## Mycolicibacterium smegmatis Proteasome subunit alpha (prcA)

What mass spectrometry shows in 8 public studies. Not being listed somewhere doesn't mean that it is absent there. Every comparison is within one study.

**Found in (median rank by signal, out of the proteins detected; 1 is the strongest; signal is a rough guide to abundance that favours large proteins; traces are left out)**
- cultured cells | rank 320 of 2800 (7 studies, 200 to 390)

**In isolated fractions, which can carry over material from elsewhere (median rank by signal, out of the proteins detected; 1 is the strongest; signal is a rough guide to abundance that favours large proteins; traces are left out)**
- cultured cells, ribosomes | rank 310 of 3100 (1 study)
- cultured cells, soluble fraction | rank 380 of 1600 (1 study)